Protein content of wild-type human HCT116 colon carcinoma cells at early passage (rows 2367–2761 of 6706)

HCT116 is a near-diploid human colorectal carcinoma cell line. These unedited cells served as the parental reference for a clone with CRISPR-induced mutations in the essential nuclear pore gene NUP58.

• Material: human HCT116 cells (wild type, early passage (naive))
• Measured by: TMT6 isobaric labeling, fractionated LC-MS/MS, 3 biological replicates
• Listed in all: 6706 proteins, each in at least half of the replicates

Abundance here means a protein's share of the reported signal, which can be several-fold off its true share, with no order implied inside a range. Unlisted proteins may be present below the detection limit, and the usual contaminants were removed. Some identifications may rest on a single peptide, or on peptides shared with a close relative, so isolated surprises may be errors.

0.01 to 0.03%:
• ACTC1 – Actin, alpha cardiac muscle 1 [P68032]
• ACYP1 – Acylphosphatase-1 [P07311]
• ADRM1 – Proteasomal ubiquitin receptor ADRM1 [Q16186]
• AFG2B – ATPase family gene 2 protein homolog B [Q9BVQ7]
• AGO2 – Protein argonaute-2 [Q9UKV8]
• AK4 – Adenylate kinase 4, mitochondrial [P27144]
• AKR1B1 – Aldo-keto reductase family 1 member B1 [P15121]
• ALDH6A1 – Methylmalonate-semialdehyde/malonate-semialdehyde dehydrogenase [acylating], mitochondrial [Q02252]
• ANAPC5 – Anaphase-promoting complex subunit 5 [F5H0F9]
• ANKHD1 – Ankyrin repeat and KH domain-containing protein 1 [Q8IWZ3]
• ANP32E – Acidic leucine-rich nuclear phosphoprotein 32 family member E [Q9BTT0]
• AP3S1 – AP-3 complex subunit sigma-1 [Q92572]
• ARFIP2 – Arfaptin-2 [A0A087X1E4]
• ARMC6 – Armadillo repeat-containing protein 6 [Q6NXE6]
• ARMH3 – Armadillo-like helical domain-containing protein 3 [Q5T2E6]
• ASL – Argininosuccinate lyase [P04424]
• ASNA1 [A0A087WXS7]
• ASPM – Abnormal spindle-like microcephaly-associated protein [Q8IZT6]
• ATAD1 – Outer mitochondrial transmembrane helix translocase [Q8NBU5]
• ATF7IP – Activating transcription factor 7-interacting protein 1 [Q6VMQ6]
• ATP5J2 – Protein ATP5J2-PTCD1 [G3V325]
• ATP6V0D1 – V-type proton ATPase subunit d 1 [F5GYQ1]
• ATP6V1H – V-type proton ATPase subunit H [Q9UI12]
• AVL9 – Late secretory pathway protein AVL9 homolog [Q8NBF6]
• BCAT2 – Branched-chain-amino-acid aminotransferase, mitochondrial [O15382]
• BLVRB – Flavin reductase (NADPH) [P30043]
• BPNT1 – 3'(2'),5'-bisphosphate nucleotidase 1 [O95861]
• BRAT1 – Integrator complex assembly factor BRAT1 [Q6PJG6]
• BROX – BRO1 domain-containing protein BROX [F5GXQ0]
• C11orf58 – Small acidic protein [E9PM92]
• CAMSAP1 – Calmodulin-regulated spectrin-associated protein 1 [Q5T5Y3]
• CAPZA2 – F-actin-capping protein subunit alpha-2 [P47755]
• CCDC50 – Coiled-coil domain-containing protein 50 [Q8IVM0]
• CCZ1B – Vacuolar fusion protein CCZ1 homolog B [P86790]
• CD63 – CD63 antigen [F8VV56]
• CDC20 – Cell division cycle protein 20 homolog [Q12834]
• CDCA8 – Borealin [Q53HL2]
• CDK12 – Cyclin-dependent kinase 12 [Q9NYV4]
• CEP55 – Centrosomal protein of 55 kDa [Q53EZ4]
• CETN2 – Centrin-2 [P41208]
• CHD1L – Chromodomain-helicase-DNA-binding protein 1-like [Q86WJ1]
• CHD2 – Chromodomain-helicase-DNA-binding protein 2 [O14647]
• CHMP5 – Charged multivesicular body protein 5 [Q9NZZ3]
• CHTF18 – Chromosome transmission fidelity protein 18 homolog [E7EXA6]
• CLP1 – Polyribonucleotide 5'-hydroxyl-kinase Clp1 [E9PL17]
• COG6 – Conserved oligomeric Golgi complex subunit 6 [Q9Y2V7]
• COG7 – Conserved oligomeric Golgi complex subunit 7 [P83436]
• COPS7A – COP9 signalosome complex subunit 7a [Q9UBW8]
• CRTAP – Cartilage-associated protein [C9JP16]
• CTSA – Lysosomal protective protein [P10619]
• CYP51A1 – Lanosterol 14-alpha demethylase [Q16850]
• DBT – Lipoamide acyltransferase component of branched-chain alpha-keto acid dehydrogenase complex, mitochondrial [P11182]
• DDHD1 – Phospholipase DDHD1 [Q8NEL9]
• DHRS7 – Dehydrogenase/reductase SDR family member 7 [Q9Y394]
• DHX33 – ATP-dependent RNA helicase DHX33 [Q9H6R0]
• DIAPH2 – Protein diaphanous homolog 2 [C9J6U3]
• DNAJB14 – DnaJ homolog subfamily B member 14 [Q8TBM8]
• DNAJC16 – DnaJ homolog subfamily C member 16 [Q9Y2G8]
• DRG2 – Developmentally-regulated GTP-binding protein 2 [J3QKV7]
• EGLN1 – Egl nine homolog 1 [Q9GZT9]
• EIF2D – Eukaryotic translation initiation factor 2D [P41214]
• ELP2 – Elongator complex protein 2 [Q6IA86]
• EP400 – E1A-binding protein p400 [Q96L91]
• EPB41L1 – Band 4.1-like protein 1 [A0A0D9SG07]
• EXOC3 – Exocyst complex component 3 [O60645]
• FAF2 – FAS-associated factor 2 [Q96CS3]
• FBXW11 – F-box/WD repeat-containing protein 11 [Q9UKB1]
• FKBP9 – Peptidyl-prolyl cis-trans isomerase FKBP9 [O95302]
• FNDC3A – Fibronectin type-III domain-containing protein 3A [Q9Y2H6]
• FRAS1 – Extracellular matrix organizing protein FRAS1 [Q86XX4]
• GLE1 – mRNA export factor GLE1 [Q53GS7]
• GPALPP1 – GPALPP motifs-containing protein 1 [A0A0A0MRI1]
• GRK2 – Beta-adrenergic receptor kinase 1 [P25098]
• GTF2E1 – General transcription factor IIE subunit 1 [P29083]
• HACD3 – Very-long-chain (3R)-3-hydroxyacyl-CoA dehydratase 3 [Q9P035]
• HCCS – Holocytochrome c-type synthase [P53701]
• HCG_1984214 – HCG1984214, isoform CRA_a [I3L0E3]
• HDHD5 – Haloacid dehalogenase-like hydrolase domain-containing 5 [Q9BXW7]
• HMGCL – Hydroxymethylglutaryl-CoA lyase, mitochondrial [P35914]
• HNRNPDL – Heterogeneous nuclear ribonucleoprotein D-like [O14979]
• HOMER3 – Homer protein homolog 3 [Q9NSC5]
• HOOK3 – Protein Hook homolog 3 [Q86VS8]
• HSPA12A – Heat shock 70 kDa protein 12A [O43301]
• IDH3G – Isocitrate dehydrogenase [NAD] subunit gamma, mitochondrial [P51553]
• IFIT5 – Interferon-induced protein with tetratricopeptide repeats 5 [Q13325]
• INPPL1 – Phosphatidylinositol 3,4,5-trisphosphate 5-phosphatase 2 [O15357]
• INTS11 – Integrator complex subunit 11 [Q5TA45]
• INTS12 – Integrator complex subunit 12 [Q96CB8]
• INTS6 – Integrator complex subunit 6 [Q9UL03]
• ITCH – E3 ubiquitin-protein ligase Itchy homolog [Q96J02]
• JMJD1C – Probable JmjC domain-containing histone demethylation protein 2C [Q15652]
• KIF3A – Kinesin-like protein [A0A087X011]
• KPNA6 – Importin subunit alpha-7 [O60684]
• LAMP1 – Lysosome-associated membrane glycoprotein 1 [P11279]
• LANCL1 – LanC-like protein 1 [E9PHS0]
• LGMN – Legumain [Q99538]
• LRRFIP2 – Leucine-rich repeat flightless-interacting protein 2 [Q9Y608]
• LRSAM1 – E3 ubiquitin-protein ligase LRSAM1 [Q6UWE0]
• MAGI1 – Membrane-associated guanylate kinase, WW and PDZ domain-containing protein 1 [Q96QZ7]
• MAIP1 – m-AAA protease-interacting protein 1, mitochondrial [Q8WWC4]
• MALT1 – Mucosa-associated lymphoid tissue lymphoma translocation protein 1 [Q9UDY8]
• MAP2K7 – Dual specificity mitogen-activated protein kinase kinase 7 [O14733]
• MAPK14 – Mitogen-activated protein kinase 14 [Q16539]
• MED14 – Mediator of RNA polymerase II transcription subunit 14 [O60244]
• MICU2 – Calcium uptake protein 2, mitochondrial [Q8IYU8]
• MISP – Mitotic interactor and substrate of PLK1 [Q8IVT2]
• MORF4L1 – Mortality factor 4-like protein 1 [Q9UBU8]
• MRPL20 – Large ribosomal subunit protein bL20m [Q9BYC9]
• MRPL21 – Large ribosomal subunit protein bL21m [Q7Z2W9]
• MRPL24 – Large ribosomal subunit protein uL24m [Q96A35]
• MRPS16 – Small ribosomal subunit protein bS16m [Q9Y3D3]
• MTCH2 – Mitochondrial carrier homolog 2 [Q9Y6C9]
• MTIF2 – Translation initiation factor IF-2, mitochondrial [P46199]
• MVD – Diphosphomevalonate decarboxylase [P53602]
• MYCBP2 – E3 ubiquitin-protein ligase MYCBP2 [O75592]
• NAPRT – Nicotinate phosphoribosyltransferase [Q6XQN6]
• NCEH1 – Neutral cholesterol ester hydrolase 1 [A0A0A0MTJ9]
• NDUFA7 – NADH dehydrogenase [ubiquinone] 1 alpha subcomplex subunit 7 [O95182]
• NDUFB9 – NADH dehydrogenase [ubiquinone] 1 beta subcomplex subunit 9 [Q9Y6M9]
• NDUFC2 – NADH dehydrogenase [ubiquinone] 1 subunit C2 [O95298]
• NDUFS7 – NADH dehydrogenase [ubiquinone] iron-sulfur protein 7, mitochondrial [F5GXJ1]
• NIP7 – 60S ribosome subunit biogenesis protein NIP7 homolog [Q9Y221]
• NIT2 – Omega-amidase NIT2 [H7C579]
• NLE1 – Notchless protein homolog 1 [Q9NVX2]
• NPC2 – Epididymal secretory protein E1 [E7EMS2]
• NT5DC3 – 5'-nucleotidase domain-containing protein 3 [Q86UY8]
• NUB1 – NEDD8 ultimate buster 1 [H3BM14]
• NUF2 – Kinetochore protein Nuf2 [E9PQC4]
• ORC1 – Origin recognition complex subunit 1 [Q13415]
• ORC3 – Origin recognition complex subunit 3 [Q9UBD5]
• PCBD1 – Pterin-4-alpha-carbinolamine dehydratase [P61457]
• PCID2 – PCI domain-containing protein 2 [Q5JVF3]
• PCYT2 – Ethanolamine-phosphate cytidylyltransferase [I3L1R7]
• PDCL3 – Phosducin-like protein 3 [Q9H2J4]
• PDZD8 – PDZ domain-containing protein 8 [Q8NEN9]
• PHLDB1 – Pleckstrin homology-like domain family B member 1 [Q86UU1]
• PIK3R2 – Phosphatidylinositol 3-kinase regulatory subunit beta [O00459]
• PIN4 – Peptidyl-prolyl cis-trans isomerase NIMA-interacting 4 [Q9Y237]
• PIP4K2A – Phosphatidylinositol 5-phosphate 4-kinase type-2 alpha [P48426]
• PML – Protein PML [P29590]
• POLR3B – DNA-directed RNA polymerase III subunit RPC2 [Q9NW08]
• POLR3C – DNA-directed RNA polymerase III subunit RPC3 [Q9BUI4]
• PPCS – Phosphopantothenate--cysteine ligase [Q9HAB8]
• PPIE – Peptidyl-prolyl cis-trans isomerase E [Q9UNP9]
• PPP1CB – Serine/threonine-protein phosphatase PP1-beta catalytic subunit [P62140]
• PPP2R1B – Serine/threonine-protein phosphatase 2A 65 kDa regulatory subunit A beta isoform [P30154]
• PREB – Guanine nucleotide-exchange factor SEC12 [Q9HCU5]
• PRRC2B – Protein PRRC2B [Q5JSZ5]
• QTRT2 – Queuine tRNA-ribosyltransferase accessory subunit 2 [Q9H974]
• RAB18 – Ras-related protein Rab-18 [Q9NP72]
• RAB9A – Ras-related protein Rab-9A [P51151]
• RABGGTA – Geranylgeranyl transferase type-2 subunit alpha [Q92696]
• RABGGTB – Geranylgeranyl transferase type-2 subunit beta [P53611]
• RAD54B – DNA repair and recombination protein RAD54B [Q9Y620]
• RALA – Ras-related protein Ral-A [P11233]
• RBBP7 – Histone-binding protein RBBP7 [Q16576]
• RBM33 – RNA-binding protein 33 [H0Y3K4]
• RBM5 – RNA-binding protein 5 [P52756]
• RCN2 – Reticulocalbin-2 [Q14257]
• RELA – Transcription factor p65 [A0A087X0W8]
• RHOG – Rho-related GTP-binding protein RhoG [P84095]
• RICTOR – Rapamycin-insensitive companion of mTOR [Q6R327]
• RPL22L1 – 60S ribosomal protein L22-like 1 [C9JYQ9]
• RPRD1B – Regulation of nuclear pre-mRNA domain-containing protein 1B [Q9NQG5]
• RPS19BP1 – Active regulator of SIRT1 [Q86WX3]
• RRP15 – RRP15-like protein [Q9Y3B9]
• RTKN – Rhotekin [Q9BST9]
• RTN4 – Reticulon-4 [Q9NQC3]
• S100A11 – Protein S100-A11 [P31949]
• SCLY – Selenocysteine lyase [A0A0A0MQU4]
• SCRN1 – Secernin-1 [Q12765]
• SDE2 – Splicing regulator SDE2 [Q6IQ49]
• SEC62 – Translocation protein SEC62 [F8WCJ7]
• SEPT11 – Septin-11 [D6RER5]
• SF3A2 – Splicing factor 3A subunit 2 [Q15428]
• SLC16A1 – Monocarboxylate transporter 1 [P53985]
• SLC25A22 – Mitochondrial glutamate carrier 1 [E9PJH7]
• SLC2A1 – Solute carrier family 2, facilitated glucose transporter member 1 [P11166]
• SLC4A2 – Anion exchange protein 2 [P04920]
• SOD1 – Superoxide dismutase [Cu-Zn] [P00441]
• SPIN1 – Spindlin-1 [Q9Y657]
• SRP9 – Signal recognition particle 9 kDa protein [P49458]
• SRPK2 – SRSF protein kinase 2 [P78362]
• STEEP1 – STING ER exit protein [Q9H5V9]
• STRN – Striatin [O43815]
• STX7 – Syntaxin-7 [O15400]
• SUCLG1 – Succinate--CoA ligase [ADP/GDP-forming] subunit alpha, mitochondrial [P53597]
• SUMF2 – Sulfatase-modifying factor 2 [J3KQJ1]
• TEX10 – Testis-expressed protein 10 [Q9NXF1]
• THG1L – Probable tRNA(His) guanylyltransferase [Q9NWX6]
• TRIM47 – E3 ubiquitin-protein ligase TRIM47 [Q96LD4]
• TRIR – Telomerase RNA component interacting RNase [Q9BQ61]
• TTI2 – TELO2-interacting protein 2 [E5RIH5]
• TTK – Dual specificity protein kinase TTK [P33981]
• TUBG1 – Tubulin gamma-1 chain [P23258]
• UBE2I – SUMO-conjugating enzyme UBC9 [P63279]
• UBE2N – Ubiquitin-conjugating enzyme E2 N [P61088]
• UBE2Q1 – Ubiquitin-conjugating enzyme E2 Q1 [Q7Z7E8]
• UBXN7 – UBX domain-containing protein 7 [O94888]
• USP3 – Ubiquitin carboxyl-terminal hydrolase 3 [H0YMI4]
• USP4 – Ubiquitin carboxyl-terminal hydrolase 4 [Q13107]
• VPS16 – Vacuolar protein sorting-associated protein 16 homolog [Q9H269]
• VPS45 – Vacuolar protein sorting-associated protein 45 [Q9NRW7]
• WASHC5 – WASH complex subunit 5 [Q12768]
• WDR11 – WD repeat-containing protein 11 [Q9BZH6]
• WDR18 – WD repeat-containing protein 18 [Q9BV38]
• WDR26 – WD repeat-containing protein 26 [Q9H7D7]
• WIPF2 – WAS/WASL-interacting protein family member 2 [Q8TF74]
• XPC – DNA repair protein complementing XP-C cells [Q01831]
• XPOT – Exportin-T [O43592]
• XRCC1 – DNA repair protein XRCC1 [F5H8D7]
• YBX1 – Y-box-binding protein 1 [P67809]
• YES1 – Tyrosine-protein kinase [J3QRU1]
• ZCCHC8 – Zinc finger CCHC domain-containing protein 8 [Q6NZY4]

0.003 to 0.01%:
• AAAS – Aladin [Q9NRG9]
• AATF – Protein AATF [Q9NY61]
• ACAA2 – 3-ketoacyl-CoA thiolase, mitochondrial [A0A0B4J2A4]
• ACP1 – Low molecular weight phosphotyrosine protein phosphatase [P24666]
• ADA – Adenosine deaminase [F5GWI4]
• ADI1 – Acireductone dioxygenase [Q9BV57]
• ADPRS – ADP-ribosylhydrolase ARH3 [Q9NX46]
• ANAPC2 – Anaphase-promoting complex subunit 2 [Q9UJX6]
• AP1M2 – AP-1 complex subunit mu-2 [Q9Y6Q5]
• AP3M1 – AP-3 complex subunit mu-1 [Q9Y2T2]
• ARPC5L – Actin-related protein 2/3 complex subunit 5-like protein [Q9BPX5]
• ASCC1 – Activating signal cointegrator 1 complex subunit 1 [Q8N9N2]
• ASS1 – Argininosuccinate synthase [P00966]
• ATE1 – Arginyl-tRNA--protein transferase 1 [B4E107]
• BAX – Apoptosis regulator BAX [Q07812]
• BPNT2 – Golgi-resident adenosine 3',5'-bisphosphate 3'-phosphatase [Q9NX62]
• BRD8 – Bromodomain-containing protein 8 [B5MCW3]
• CASK – Peripheral plasma membrane protein CASK [O14936]
• CBL – E3 ubiquitin-protein ligase CBL [A0A0U1RQX8]
• CDH3 – Cadherin-3 [P22223]
• CDK5RAP1 – Mitochondrial tRNA methylthiotransferase CDK5RAP1 [Q96SZ6]
• CENPV – Centromere protein V [Q7Z7K6]
• CHEK2 – Serine/threonine-protein kinase Chk2 [O96017]
• CHMP7 – Charged multivesicular body protein 7 [Q8WUX9]
• CLMN – Calmin [Q96JQ2]
• CNOT9 – CCR4-NOT transcription complex subunit 9 [Q92600]
• CNPY3 – Protein canopy homolog 3 [Q9BT09]
• CORO1A – Coronin-1A [P31146]
• CRYZL1 – Quinone oxidoreductase-like protein 1 [O95825]
• CTBP2 – C-terminal-binding protein 2 [P56545]
• CTDSPL2 – CTD small phosphatase-like protein 2 [Q05D32]
• CTSZ – Cathepsin Z [Q9UBR2]
• CWC25 – Pre-mRNA-splicing factor CWC25 homolog [Q9NXE8]
• CYB5R1 – NADH-cytochrome b5 reductase 1 [Q9UHQ9]
• CYFIP2 – Cytoplasmic FMR1-interacting protein 2 [Q96F07]
• DCTN2 – Dynactin subunit 2 [Q13561]
• DCTN4 – Dynactin subunit 4 [Q9UJW0]
• DDA1 – DET1- and DDB1-associated protein 1 [Q9BW61]
• DEF6 – Differentially expressed in FDCP 6 homolog [Q9H4E7]
• DHCR7 – 7-dehydrocholesterol reductase [Q9UBM7]
• DHX32 – Putative pre-mRNA-splicing factor ATP-dependent RNA helicase DHX32 [Q7L7V1]
• DHX57 – Putative ATP-dependent RNA helicase DHX57 [Q6P158]
• DICER1 – Endoribonuclease Dicer [Q9UPY3]
• DNAAF10 – Dynein axonemal assembly factor 10 [Q96MX6]
• DNTTIP1 – Deoxynucleotidyltransferase terminal-interacting protein 1 [Q9H147]
• DUS3L – tRNA-dihydrouridine(47) synthase [NAD(P)(+)]-like [Q96G46]
• ECE1 – Endothelin-converting enzyme 1 [P42892]
• EED – Polycomb protein EED [O75530]
• EHHADH – Peroxisomal bifunctional enzyme [Q08426]
• EHMT2 – Histone-lysine N-methyltransferase EHMT2 [A0A0G2JIS2]
• EIF2B5 – Translation initiation factor eIF-2B subunit epsilon [E9PC74]
• FAM162A – Protein FAM162A [F8W7Q4]
• FAM91A1 – Protein FAM91A1 [Q658Y4]
• FLOT2 – Flotillin-2 [E7EMK3]
• FN3KRP – Ketosamine-3-kinase [Q9HA64]
• FUCA2 – Plasma alpha-L-fucosidase [Q9BTY2]
• GALNT2 – Polypeptide N-acetylgalactosaminyltransferase 2 [Q10471]
• GHITM – Growth hormone-inducible transmembrane protein [Q9H3K2]
• GLUL – Glutamine synthetase [P15104]
• GNAI3 – Guanine nucleotide-binding protein G(i) subunit alpha-3 [P08754]
• GPAT3 – Glycerol-3-phosphate acyltransferase 3 [Q53EU6]
• GPRIN1 – G protein-regulated inducer of neurite outgrowth 1 [Q7Z2K8]
• GRWD1 – Glutamate-rich WD repeat-containing protein 1 [Q9BQ67]
• GTPBP10 – GTP-binding protein 10 [A4D1E9]
• HARS2 – Histidine--tRNA ligase, mitochondrial [P49590]
• HEXA – Beta-hexosaminidase [H3BP20]
• HSF1 – Heat shock factor protein 1 [E9PMQ6]
• ILVBL – 2-hydroxyacyl-CoA lyase 2 [A1L0T0]
• INTS2 – Integrator complex subunit 2 [J3KMZ7]
• ITGA5 – Integrin alpha-5 [P08648]
• JUNB – Transcription factor JunB [P17275]
• KDM2A – Lysine-specific demethylase 2A [I3VM54]
• KIAA1143 – Uncharacterized protein KIAA1143 [Q96AT1]
• KIDINS220 – Kinase D-interacting substrate of 220 kDa [Q9ULH0]
• KIF3B – Kinesin-like protein KIF3B [O15066]
• KLC3 – Kinesin light chain 3 [Q6P597]
• KPNA3 – Importin subunit alpha-4 [O00505]
• L2HGDH – L-2-hydroxyglutarate dehydrogenase, mitochondrial [Q9H9P8]
• LANCL2 – LanC-like protein 2 [Q9NS86]
• LIMS1 – LIM and senescent cell antigen-like-containing domain protein 1 [P48059]
• LPCAT2 – Lysophosphatidylcholine acyltransferase 2 [Q7L5N7]
• LSM14B – Protein LSM14 homolog B [Q5TBP9]
• MAN2A1 – Alpha-mannosidase 2 [Q16706]
• MAP7D1 – MAP7 domain-containing protein 1 [Q3KQU3]
• MCM3AP – Germinal-center associated nuclear protein [O60318]
• MID1 – E3 ubiquitin-protein ligase Midline-1 [O15344]
• MINPP1 – Multiple inositol polyphosphate phosphatase 1 [Q9UNW1]
• MON2 – Protein MON2 homolog [Q7Z3U7]
• MRE11A – Double-strand break repair protein MRE11A [F8W7U8]
• MT-CO2 – Cytochrome c oxidase subunit 2 [P00403]
• NCAPG2 – Condensin-2 complex subunit G2 [H0Y6U5]
• NDUFA12 – NADH dehydrogenase [ubiquinone] 1 alpha subcomplex subunit 12 [Q9UI09]
• NDUFAF1 – Complex I intermediate-associated protein 30, mitochondrial [H0YL22]
• NDUFB6 – NADH dehydrogenase [ubiquinone] 1 beta subcomplex subunit 6 [O95139]
• NELFCD – Negative elongation factor C/D [H0UI80]
• NGDN – Neuroguidin [Q8NEJ9]
• NSMCE1 – Non-structural maintenance of chromosomes element 1 homolog [Q8WV22]
• NSMCE3 – Non-structural maintenance of chromosomes element 3 homolog [Q96MG7]
• NTMT1 – N-terminal Xaa-Pro-Lys N-methyltransferase 1 [Q9BV86]
• NUDT9 – ADP-ribose pyrophosphatase, mitochondrial [Q9BW91]
• OCRL – Inositol polyphosphate 5-phosphatase OCRL [Q01968]
• OGFR – Opioid growth factor receptor [Q9NZT2]
• OSGEP – tRNA N6-adenosine threonylcarbamoyltransferase [Q9NPF4]
• OTUD6B – Deubiquitinase OTUD6B [Q8N6M0]
• OXSR1 – Serine/threonine-protein kinase OSR1 [O95747]
• PC – Pyruvate carboxylase, mitochondrial [P11498]
• PEDS1-UBE2V1 – HCG2044781 [I3L0A0]
• PEPD – Xaa-Pro dipeptidase [P12955]
• PHF6 – PHD finger protein 6 [A0A0D9SGE8]
• PHKB – Phosphorylase b kinase regulatory subunit beta [Q93100]
• PIGS – GPI transamidase component PIG-S [K7EN97]
• PIGT – GPI-anchor transamidase component PIGT [Q969N2]
• PLEKHA5 – Pleckstrin homology domain-containing family A member 5 [Q9HAU0]
• PLK1 – Serine/threonine-protein kinase PLK1 [P53350]
• PNKP – Bifunctional polynucleotide phosphatase/kinase [A0A0D9SFL2]
• POLR2C – DNA-directed RNA polymerase II subunit RPB3 [P19387]
• POLR2H – DNA-directed RNA polymerases I, II, and III subunit RPABC3 [C9JLU1]
• PPP1R21 – Protein phosphatase 1 regulatory subunit 21 [Q6ZMI0]
• PREPL – Prolyl endopeptidase-like [Q4J6C6]
• PRKRA – Interferon-inducible double-stranded RNA-dependent protein kinase activator A [O75569]
• PRPS1 – Ribose-phosphate pyrophosphokinase 1 [P60891]
• PRPSAP1 – Phosphoribosyl pyrophosphate synthase-associated protein 1 [Q14558]
• PRRC1 – Protein PRRC1 [Q96M27]
• PSMB6 – Proteasome subunit beta type-6 [P28072]
• PSMG1 – Proteasome assembly chaperone 1 [O95456]
• PTPN2 – Tyrosine-protein phosphatase non-receptor type 2 [P17706]
• PUM2 – Pumilio homolog 2 [Q8TB72]
• PWP1 – Periodic tryptophan protein 1 homolog [B4DJV5]
• RDH11 – Retinol dehydrogenase 11 [Q8TC12]
• RDH14 – Retinol dehydrogenase 14 [Q9HBH5]
• RPF1 – Ribosome production factor 1 [Q9H9Y2]
• RPL26 – Large ribosomal subunit protein uL24 [P61254]
• RPP30 – Ribonuclease P protein subunit p30 [P78346]
• RPS6KB1 – Ribosomal protein S6 kinase beta-1 [P23443]
• RRP7A – Ribosomal RNA-processing protein 7 homolog A [Q9Y3A4]
• RTFDC1 – Protein RTF2 homolog [A0A0A0MQR2]
• S100A6 – Protein S100-A6 [P06703]
• SAAL1 – Protein SAAL1 [J3KND1]
• SCPEP1 – Retinoid-inducible serine carboxypeptidase [Q9HB40]
• SENP3 – Sentrin-specific protease 3 [Q9H4L4]
• SH3BGRL3 – SH3 domain-binding glutamic acid-rich-like protein 3 [A0A087WV23]
• SHOC2 – Leucine-rich repeat protein SHOC-2 [Q9UQ13]
• SLC27A6 – Long-chain fatty acid transport protein 6 [Q9Y2P4]
• SLC29A1 – Equilibrative nucleoside transporter 1 [Q99808]
• SLU7 – Pre-mRNA-splicing factor SLU7 [O95391]
• SNIP1 – Smad nuclear-interacting protein 1 [Q8TAD8]
• SNU13 – NHP2-like protein 1 [B1AHD1]
• SNX8 – Sorting nexin-8 [Q9Y5X2]
• SRGAP1 – SLIT-ROBO Rho GTPase-activating protein 1 [Q7Z6B7]
• SSH3 – Protein phosphatase Slingshot homolog 3 [Q8TE77]
• SUMO1 – Small ubiquitin-related modifier 1 [B8ZZN6]
• SVIL – Supervillin [O95425]
• TAF1 – Transcription initiation factor TFIID subunit 1 [P21675]
• TAF6 – Transcription initiation factor TFIID subunit 6 [J3KR72]
• TARS2 – Threonine--tRNA ligase, mitochondrial [Q9BW92]
• TCEB2 – Transcription elongation factor B (SIII), polypeptide 2 (18kDa, elongin B), isoform CRA_b [B8ZZU8]
• THOC1 – THO complex subunit 1 [A0A087WWS1]
• TIMM21 – Mitochondrial import inner membrane translocase subunit Tim21 [Q9BVV7]
• TLK2 – Serine/threonine-protein kinase tousled-like 2 [Q86UE8]
• TM9SF3 – Transmembrane 9 superfamily member 3 [Q9HD45]
• TNRC6B – Trinucleotide repeat-containing gene 6B protein [Q9UPQ9]
• TRMT6 – tRNA (adenine(58)-N(1))-methyltransferase non-catalytic subunit TRM6 [Q9UJA5]
• TUBB4B – Tubulin beta-4B chain [P68371]
• UBE2T – Ubiquitin-conjugating enzyme E2 T [Q9NPD8]
• UBXN1 – UBX domain-containing protein 1 [E9PRQ7]
• UCKL1 – Uridine-cytidine kinase-like 1 [Q9NWZ5]
• UFC1 – Ubiquitin-fold modifier-conjugating enzyme 1 [Q9Y3C8]
• UNC119B – Protein unc-119 homolog B [A6NIH7]
• UNK – RING finger protein unkempt homolog [Q9C0B0]
• USP47 – Ubiquitin carboxyl-terminal hydrolase 47 [Q96K76]
• VAMP8 – Vesicle-associated membrane protein 8 [Q9BV40]
• WBP4 – WW domain-binding protein 4 [O75554]
• XPNPEP3 – Xaa-Pro aminopeptidase 3 [Q9NQH7]
• XPO6 – Exportin-6 [Q96QU8]
• YKT6 – Synaptobrevin homolog YKT6 [O15498]
• YTHDF3 – YTH domain-containing family protein 3 [Q7Z739]
• ZC2HC1A – Zinc finger C2HC domain-containing protein 1A [Q96GY0]
• ZC3H7B – Zinc finger CCCH domain-containing protein 7B [Q9UGR2]
• ZC3HC1 – Nuclear-interacting partner of ALK [C9J0I9]
• ZNF148 – Zinc finger protein 148 [Q9UQR1]
• ZNF207 – BUB3-interacting and GLEBS motif-containing protein ZNF207 [J3QRS9]